SM 19:1;O2/24:1

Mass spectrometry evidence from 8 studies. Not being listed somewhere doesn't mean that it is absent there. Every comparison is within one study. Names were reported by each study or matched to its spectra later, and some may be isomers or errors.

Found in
• skeletal muscle (Danio rerio) [1 study]
• dried blood spots (Homo sapiens) [1 study]
• blood serum (Homo sapiens) [1 study]
• A375 cells (Homo sapiens) [1 study]
• blood plasma (Homo sapiens) [1 study]
• HT-1080 cells (Homo sapiens) [1 study]
• liver (Mus musculus) [1 study]
• heart ventricle (Mus musculus) [1 study]
• blood plasma (Mus musculus) [1 study]

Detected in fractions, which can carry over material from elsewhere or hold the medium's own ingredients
• skeletal muscle, mitochondria (Homo sapiens) [1 study]

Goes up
• dnPI3K transgene (homozygous) vs non-transgenic, males [atria of approximately 20-week-old male FVB/N mice]: 1.9× (n=7)

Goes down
• alkylglycerol diet vs standard chow, in non-transgenic mice [blood plasma of 26-week-old female mice]: 3× (n=11)